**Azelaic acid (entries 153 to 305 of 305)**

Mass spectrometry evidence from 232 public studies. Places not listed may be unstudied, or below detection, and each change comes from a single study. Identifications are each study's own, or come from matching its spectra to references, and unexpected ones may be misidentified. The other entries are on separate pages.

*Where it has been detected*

• feces (Mus musculus with Clostridium sporogenes)  1 study
• blood serum (Mus musculus with Bacteroides thetaiotaomicron with Collinsella aerofaciens with Eubacterium rectale with Parabacteroides distasonis with Edwardsiella tarda)  1 study
• blood serum (Mus musculus with Bacteroides thetaiotaomicron with Collinsella aerofaciens with Eubacterium rectale with Parabacteroides distasonis with Edwardsiella tarda with Clostridium sporogenes)  1 study
• blood serum (Mus musculus with Bacteroides thetaiotaomicron)  1 study
• blood serum (Mus musculus with Clostridium sporogenes)  1 study
• blood serum (Mus musculus with Anaerostipes sp.)  1 study
• blood serum (Mus musculus with Citrobacter portucalensis)  1 study
• urine (Mus musculus with Bacteroides thetaiotaomicron with Collinsella aerofaciens with Eubacterium rectale with Parabacteroides distasonis with Edwardsiella tarda)  1 study
• urine (Mus musculus with Bacteroides thetaiotaomicron with Collinsella aerofaciens with Eubacterium rectale with Parabacteroides distasonis with Edwardsiella tarda with Clostridium sporogenes)  1 study
• urine (Mus musculus with Bacteroides thetaiotaomicron)  1 study
• blood plasma (Mus musculus with Plasmodium chabaudi)  1 study
• hypothalamus (Mus musculus)  1 study
• medulla (Mus musculus)  1 study
• midbrain (Mus musculus)  1 study
• olfactory bulb (Mus musculus)  1 study
• pons (Mus musculus)  1 study
• thalamus (Mus musculus)  1 study
• basal ganglia (Mus musculus)  1 study
• retina (Mus musculus)  1 study
• retinal pigment epithelium (Mus musculus)  1 study
• brown adipose tissue (Mus musculus)  1 study
• cecum (Mus musculus with Escherichia coli)  1 study
• tumor-infiltrating neutrophils (Mus musculus)  1 study
• cecum (Mus musculus with microbial community)  1 study
• heart ventricle (Mus musculus)  1 study
• subcutaneous adipose tissue (Mus musculus)  1 study
• spleen (Mus musculus)  1 study
• cecal contents (Mus musculus with Eggerthella lenta)  1 study
• large intestine contents (Mus musculus)  1 study
• large intestine contents (Mus musculus with Eggerthella lenta)  1 study
• small intestine contents (Mus musculus with Eggerthella lenta)  1 study
• cultured kidney cells (Mus musculus)  1 study
• small intestine (Mus musculus)  1 study
• colon mucosa (Mus musculus)  1 study
• stomach contents (Mus musculus)  1 study
• proximal small intestine contents (Mus musculus)  1 study
• mid small intestine contents (Mus musculus)  1 study
• distal small intestine contents (Mus musculus)  1 study
• feces (Mus musculus with Limosilactobacillus reuteri)  1 study
• gastrocnemius muscle (Mus musculus)  1 study
• 3T3-L1 cells (Mus musculus)  1 study
• cortex (Mus musculus)  1 study
• several tissues (Nyssa sinensis)  1 study
• mixed tissues (Oryza sativa)  1 study
• several tissues (Osmanthus fragrans)  1 study
• rumen fluid (Ovis aries)  1 study
• plant tissue (Perilla frutescens)  1 study
• plant tissue (Persicaria chinensis)  1 study
• plant tissue (Phyllostachys edulis)  1 study
• plant tissue (Platycodon grandiflorus)  1 study
• fruit (Prunus armeniaca)  1 study
• several tissues (Pterocarpus macrocarpus)  1 study
• several tissues (Raphanus sativus)  1 study
• feces (Rattus norvegicus)  1 study
• brain (Rattus norvegicus)  1 study
• amniotic fluid (Rattus norvegicus)  1 study
• heart (Rattus norvegicus)  1 study
• liver (Rattus norvegicus)  1 study
• hippocampus (Rattus norvegicus)  1 study
• right ventricle (Rattus norvegicus)  1 study
• H9c2 cells (Rattus norvegicus)  1 study
• esophageal epithelium (Rattus norvegicus)  1 study
• kidney (Rattus norvegicus)  1 study
• urine (Rattus norvegicus)  1 study
• cerebral cortex (Rattus norvegicus)  1 study
• plant tissue (Rhynchosia volubilis)  1 study
• plant tissue (Rostellularia procumbens)  1 study
• cultured cells (Saccharomyces cerevisiae)  1 study
• mixed tissues (Sagittaria trifolia)  1 study
• plant tissue (Schisandra chinensis)  1 study
• plant tissue (Scutellaria barbata)  1 study
• plant tissue (Selaginella moellendorffii)  1 study
• herbarium specimen (Solanum)  1 study
• herbarium specimen (Solanum cladotrichum)  1 study
• tomato (Solanum lycopersicum)  1 study
• french fries (Solanum tuberosum)  1 study
• plant tissue (Stachyurus yunnanensis)  1 study
• plant tissue (Stemona japonica)  1 study
• several tissues (Triticum aestivum)  1 study
• grain (Triticum aestivum)  1 study
• cultured cells (Vibrio cholerae)  1 study
• tadpole (Xenopus tropicalis)  1 study
• tail (Xenopus tropicalis)  1 study
• whole tadpole (Xenopus tropicalis)  1 study
• kernel (Zea mays)  1 study
• leaf (Zea mays)  1 study
• gut (microbial community with Mus musculus)  1 study
• small intestine contents (microbial community with Mus musculus)  1 study
• cecal contents (microbial community with Mus musculus)  1 study
• sea spray aerosol (microbial community)  1 study
• wood surface biofilm (microbial community)  1 study
• wood (microbial community)  1 study
• environmental samples (microbial community)  1 study
• built environment surfaces (microbial community with Homo sapiens)  1 study
• soil (microbial community)  1 study
• feces (microbial community with Capra hircus)  1 study
• feces (microbial community with Ceratotherium simum)  1 study
• feces (microbial community with Equus quagga)  1 study
• feces (microbial community with Gorilla gorilla)  1 study
• built environment surfaces (microbial community)  1 study
• stool culture (microbial community)  1 study

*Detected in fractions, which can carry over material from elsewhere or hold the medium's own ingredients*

• cultured cells, culture medium (Acutalibacter muris)  1 study
• cultured cells, culture medium (Akkermansia muciniphila)  1 study
• cultured cells, culture medium (Bacteroides caecimuris)  1 study
• cultured cells, culture medium (Bifidobacterium animalis)  1 study
• cultured cells, culture medium (Blautia coccoides)  1 study
• cultured cells, culture medium (Clostridium innocuum)  1 study
• cultured cells, culture medium (Eggerthella lenta)  1 study
• cultured cells, culture medium (Enterocloster clostridioformis)  1 study
• cultured cells, culture medium (Enterococcus faecalis)  1 study
• cultured cells, culture medium (Flavonifractor plautii)  1 study
• BeWo cells, culture medium (Homo sapiens)  1 study
• culture medium (Homo sapiens)  1 study
• cultured cells, culture medium (Limosilactobacillus reuteri)  1 study
• cultured cells, culture medium (Muribaculum intestinale)  1 study
• cultured cells, culture medium (Turicimonas muris)  1 study
• reactor water, culture medium (microbial community)  1 study

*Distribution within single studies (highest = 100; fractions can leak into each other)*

• Canis lupus familiaris: rectum 100, colon 42, ileum 37, duodenum 29

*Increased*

• GHR knockout vs wild type, in plasma of fasted young adult female mice of the global GHR knockout line: 1.6-fold (n=8)
• Snell dwarf vs normal, in plasma of fasted young adult male mice of the Snell line: 1.5-fold (n=6)
• low-dose glucagon infusion 71 h vs before infusion, in blood plasma of healthy adults with overweight or obesity: 1.5-fold (n=11)
• LPS priming and ATP stimulation vs untreated, in bone marrow-derived macrophages from mice, cultured with L929-conditioned medium: 2-fold (n=4)
• fiber-rich diet vs fiber-free diet, in cecal contents of specific-pathogen-free female BALB/c mice: 4.6-fold (n=4)
• 20 mM phosphate vs low phosphate, both iron-replete, 6 h, in Cryptococcus neoformans H99 cells grown in liquid culture: 2.3-fold (n=4)
• 20 mM phosphate vs low phosphate, both low-iron, 6 h, in Cryptococcus neoformans H99 cells grown in liquid culture: 5.3-fold (n=4)
• Clostridia consortium colonization vs germ-free, in feces of germ-free C57BL/6 mice: 13-fold (n=4)
• vegan diet vs omnivore diet, in stool of healthy adult volunteers: 2.2-fold (n=8)
• week 4 vs week 1 after diagnosis, in stool of people with primary Clostridioides difficile infection: 1.7-fold (n=36)
• RSL3 (0.5 µM, 3 h) vs untreated, in H9c2 rat cardioblast cells: 2.2-fold (n=5)
• BAY 2402234 vs DMSO, in empty-vector cells, in human HOG oligodendroglioma cells expressing empty vector: 1.5-fold (n=8)
• maturity period vs expansion period, in mother bulbs of field-grown Corydalis yanhusuo: 2.1-fold (n=3)
• streptomycin treatment vs untreated, in lower small intestine contents of adult C57BL/6 mice: 2.4-fold (n=4)
• maturity period vs expansion period, in son bulbs of field-grown Corydalis yanhusuo: 2.9-fold (n=3)

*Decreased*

• MDI differentiation day 2 vs undifferentiated, in mouse 3T3-L1 cells: 2.8-fold (n=3)
• MDI differentiation day 4 vs undifferentiated, in mouse 3T3-L1 cells: 4.8-fold (n=3)
• MDI differentiation day 8 vs undifferentiated, in mouse 3T3-L1 cells: 9.3-fold (n=3)
• day 7 of differentiation vs day 0, control siRNA, in mouse 3T3-L1 cells: 3.1-fold (n=3)
• recurrent angina vs angina-free at 9 months after PCI, in blood plasma of patients with stable angina after percutaneous coronary intervention: 1.9-fold (n=210)
• Plasmodium falciparum malaria vs before infection, in serum of children: 51-fold (n=99)
• acute 5% CCl4 (single dose) vs olive oil control, in serum of adult mice: 1.8-fold (n=6)
• offspring high-fat diet vs control diet, mothers on control diet, in serum of adult male C57BL/6J mice: 8.4-fold (n=7)
• 30 h after C. difficile challenge vs before challenge, in cecal content of cefoperazone-treated adult C57BL/6 mice: 2.5-fold (n=7)
• conventional microbiota vs germ-free, in cecal contents of adult male Swiss Webster mice: 2.7-fold (n=3)
• galactooligosaccharide diet vs control diet, in colonic contents of adult C57BL/6 mice: 8.6-fold (n=6)
• amoxicillin vs vehicle, in luminal contents of the colon of C57BL/6 mice: 1.8-fold (n=5)
• concanamycin A vs DMSO, wild-type, in Saccharomyces cerevisiae cells grown in YPAD medium: 4.1-fold (n=4)
• Clostridium innocuum culture vs uninoculated medium, in culture supernatant of Clostridium innocuum grown anaerobically in modified BHI broth vs uninoculated modified BHI broth processed like culture supernatants: 1.5-fold (n=4)
• 48 h vs 6 h of growth in BHI-R medium, in anaerobic liquid cultures of Eggerthella lenta (cells and medium): 1.6-fold (n=3)
• Crohn's disease vs non-IBD controls, in human stool samples: 2.3-fold (n=56)
• ulcerative colitis vs non-IBD controls, in human stool samples: 2.3-fold (n=56)
• colorectal adenoma vs healthy controls, in human feces: 2.6-fold (n=30)
• chronic 5% CCl4 vs olive oil control, in liver of mice: 1.8-fold (n=6)
• chronic 10% CCl4 vs olive oil control, in liver of mice: 2-fold (n=6)